## ZNF436 proximity interactome in human stem cell-derived ventricular cardiomyocytes (TurboID)

ZNF436 is a KRAB zinc finger protein that is highly expressed in the developing human heart. Unlike most of its family, it is thought to act independently of the corepressor TRIM28. Here ZNF436 was fused to the biotin ligase TurboID and expressed in ventricular cardiomyocytes derived from human embryonic stem cells. Brief biotin labelling then tagged nearby proteins, which were captured on streptavidin and compared with pull-downs from cells expressing a GFP control fusion.

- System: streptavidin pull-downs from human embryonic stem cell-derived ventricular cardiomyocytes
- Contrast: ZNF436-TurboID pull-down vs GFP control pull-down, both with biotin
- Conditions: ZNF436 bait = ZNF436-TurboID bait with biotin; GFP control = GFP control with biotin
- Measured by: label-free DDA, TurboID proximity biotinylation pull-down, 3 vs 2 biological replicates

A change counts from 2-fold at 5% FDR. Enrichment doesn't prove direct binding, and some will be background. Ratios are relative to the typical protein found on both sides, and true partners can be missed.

Of 1790 proteins compared, 71 were enriched.

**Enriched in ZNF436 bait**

| gene | protein | fold change | same direction in |
| --- | --- | --- | --- |
| ZNF638 | Zinc finger protein 638 | 22x | 3/3 |
| ZNF318 | Zinc finger protein 318 | 19x | 3/3 |
| RBM12B | RNA-binding protein 12B | 7.6x | 3/3 |
| ARID1B | AT-rich interactive domain-containing protein 1B | 7x | 3/3 |
| RBBP6 | E3 ubiquitin-protein ligase RBBP6 | 6.1x | 3/3 |
| GDI2 | Rab GDP dissociation inhibitor beta | 5.6x | 3/3 |
| RBM20 | RNA-binding protein 20 | 5.4x | 3/3 |
| RBM10 | RNA-binding protein 10 | 4.6x | 3/3 |
| CUX1 | Homeobox protein cut-like 1 | 3.9x | 3/3 |
| SMARCC1 | SWI/SNF complex subunit SMARCC1 | 3.9x | 3/3 |
| ZMYM3 | Zinc finger MYM-type protein 3 | 3.9x | 3/3 |
| RBM12 | RNA-binding protein 12 | 3.8x | 3/3 |
| ADNP | Activity-dependent neuroprotector homeobox protein | 3.8x | 3/3 |
| BCLAF1 | Bcl-2-associated transcription factor 1 | 3.6x | 3/3 |
| ARID1A | AT-rich interactive domain-containing protein 1A | 3.6x | 3/3 |
| SMARCC2 | SWI/SNF complex subunit SMARCC2 | 3.6x | 3/3 |
| RBM17 | Splicing factor 45 | 3.5x | 3/3 |
| YAP1 | Transcriptional coactivator YAP1 | 3.5x | 3/3 |
| GTF2I | General transcription factor II-I | 3.5x | 3/3 |
| THRAP3 | Thyroid hormone receptor-associated protein 3 | 3.5x | 3/3 |
| TRIM24 | Transcription intermediary factor 1-alpha | 3.4x | 3/3 |
| PRPF40B | Pre-mRNA-processing factor 40 homolog B | 3.3x | 3/3 |
| U2SURP | U2 snRNP-associated SURP motif-containing protein | 3.2x | 3/3 |
| FIP1L1 | Pre-mRNA 3'-end-processing factor FIP1 | 3.1x | 3/3 |
| NUDT21 | Cleavage and polyadenylation specificity factor subunit 5 | 3x | 3/3 |
| RBM14 | RNA-binding protein 14 | 2.8x | 3/3 |
| CHERP | Calcium homeostasis endoplasmic reticulum protein | 2.8x | 3/3 |
| POLDIP3 | Polymerase delta-interacting protein 3 | 2.8x | 3/3 |
| ZMYND8 | MYND-type zinc finger-containing chromatin reader ZMYND8 | 2.8x | 3/3 |
| TRIM33 | E3 ubiquitin-protein ligase TRIM33 | 2.7x | 3/3 |
| GATM | Glycine amidinotransferase, mitochondrial | 2.7x | 3/3 |
| NAB1 | NGFI-A-binding protein 1 | 2.7x | 3/3 |
| SMARCE1 | SWI/SNF-related matrix-associated actin-dependent regulator of chromatin subfamily E member 1 | 2.6x | 3/3 |
| IPO7 | Importin-7 | 2.6x | 3/3 |
| CHD4 | Chromodomain-helicase-DNA-binding protein 4 | 2.5x | 3/3 |
| CPSF1 | Cleavage and polyadenylation specificity factor subunit 1 | 2.4x | 3/3 |
| CRIP2 | Cysteine-rich protein 2 | 2.4x | 3/3 |
| CSTF2 | Cleavage stimulation factor subunit 2 | 2.4x | 3/3 |
| TEX10 | Testis-expressed protein 10 | 2.3x | 3/3 |
| PEBP1 | Phosphatidylethanolamine-binding protein 1 | 2.3x | 3/3 |
| SNW1 | SNW domain-containing protein 1 | 2.3x | 3/3 |
| BUD13 | BUD13 homolog | 2.2x | 3/3 |
| SLTM | SAFB-like transcription modulator | 2.2x | 3/3 |
| TAF15 | TATA-binding protein-associated factor 2N | 2.2x | 3/3 |
| YLPM1 | YLP motif-containing protein 1 | 2.2x | 3/3 |
| PRPF40A | Pre-mRNA-processing factor 40 homolog A | 2.2x | 3/3 |
| TNNI1 | Troponin I, slow skeletal muscle | 2.1x | 3/3 |
| TM9SF3 | Transmembrane 9 superfamily member 3 | 2.1x | 3/3 |
| SMARCD3 | SWI/SNF-related matrix-associated actin-dependent regulator of chromatin subfamily D member 3 | 2x | 3/3 |
| FUS | RNA-binding protein FUS | 2x | 3/3 |

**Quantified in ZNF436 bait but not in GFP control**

| gene | name | replicates detected |
| --- | --- | --- |
| BRD4 | Bromodomain-containing protein 4 | 3/3 |
| RPRD2 | Regulation of nuclear pre-mRNA domain-containing protein 2 | 3/3 |
| RBM27 | RNA-binding protein 27 | 3/3 |
| NCBP2 | Nuclear cap-binding protein subunit 2 | 3/3 |
| TCF20 | Transcription factor 20 | 3/3 |
| SMARCA2 | SWI/SNF-related matrix-associated actin-dependent regulator of chromatin subfamily A member 2 | 3/3 |
| AHDC1 | Transcription factor Gibbin | 3/3 |
| ZNF521 | Zinc finger protein 521 | 3/3 |
| RTKN | Rhotekin | 3/3 |
| NEXN | Nexilin | 3/3 |
| MED15 | Mediator of RNA polymerase II transcription subunit 15 | 3/3 |
| ZC3H18 | Zinc finger CCCH domain-containing protein 18 | 3/3 |
| PPIL1 | Peptidyl-prolyl cis-trans isomerase-like 1 | 3/3 |
| NCOA5 | Nuclear receptor coactivator 5 | 3/3 |
| TXNDC5 | Thioredoxin domain-containing protein 5 | 3/3 |
| DYNLRB1/DYNLRB2 | Dynein light chain roadblock-type 1 | 3/3 |
| SC5D | Lathosterol oxidase | 3/3 |
| MFAP1 | Microfibrillar-associated protein 1 | 3/3 |
| TFG | Protein TFG | 3/3 |
| HMGB3 | High mobility group protein B3 | 3/3 |
| PAF1 | RNA polymerase II-associated factor 1 homolog | 3/3 |

Several subunits of SWI/SNF chromatin remodelling complexes are enriched with the bait, including ARID1A, ARID1B, SMARCC1, SMARCC2 and SMARCA2, together with chromatin regulators such as BRD4, CHD4 and ZMYND8. Many RNA-processing factors also rise, including RBM proteins, NUDT21 and FIP1L1. Proximity labelling marks neighbours rather than only direct binders, so cytoplasmic and sarcomeric proteins such as TNNI1 and NEXN may reflect labelling outside the nucleus.